Small molecules and lipids in pooled human blood plasma by reversed-phase LC-MS, positive ion mode

A pooled human plasma reference material, of the kind used as a quality-control standard in exposure and metabolomics studies, was extracted with cold methanol. The extract was analysed by reversed-phase liquid chromatography with positive electrospray ionisation on a time-of-flight mass spectrometer. Reversed-phase separation favours lipids and other nonpolar metabolites.

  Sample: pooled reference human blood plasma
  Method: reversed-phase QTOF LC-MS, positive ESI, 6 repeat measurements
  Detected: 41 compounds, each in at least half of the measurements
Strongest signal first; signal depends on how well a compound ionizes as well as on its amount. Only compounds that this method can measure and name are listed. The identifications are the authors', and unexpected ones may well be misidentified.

  LPC 16:0
  PC 16:0/18:1
  PC 18:1/18:1
  LPC 18:0
  SM 18:1;O2/18:1
  PC O-16:0/20:4
  SM 18:1;O2/18:0
  PC O-16:0/22:6
  Leucyl-leucine
  PC 18:0/14:0 or PC 16:0/16:0
  MG 20:4
  Tocotrienol
  Sphinganine 1-phosphate
  Sphingosine
  CAR 8:0
  Simvastatin
  CAR 16:0
  Deoxycholic acid
  Cyclo(leucylprolyl)
  Chenodeoxycholic acid
  CAR 12:0
  MG 18:2
  Lovastatin hydroxy acid
  Sebacic acid
  Naproxen
  SM 18:1;O2/12:0
  Phe-Ala-Phe-Ala
  PC O-16:0/20:5
  PC O-18:0/2:0
  POVPC
  SM 18:1;O2/24:0
  LacCer 18:1;O2/16:0
  Cholesterol sulfate
  gamma-Muricholic acid
  PC O-16:0/1:0  seen in 5 of 6
  PC O-16:0/4:0
  Cholesterol
  PE 16:0/18:2
  Palmitoylethanolamide
  PC 14:0/14:0 or PC 16:0/12:0  seen in 3 of 6
  Spermidine

Choline-containing lipids dominate, led by lysophosphatidylcholine 16:0, with phosphatidylcholines, ether-linked PCs and sphingomyelins behind it, as expected for plasma in positive mode. Simvastatin, lovastatin hydroxy acid and naproxen reflect medications taken by some of the pooled donors. Signal depends strongly on how well each compound ionises, so free cholesterol ranks low despite being abundant in blood.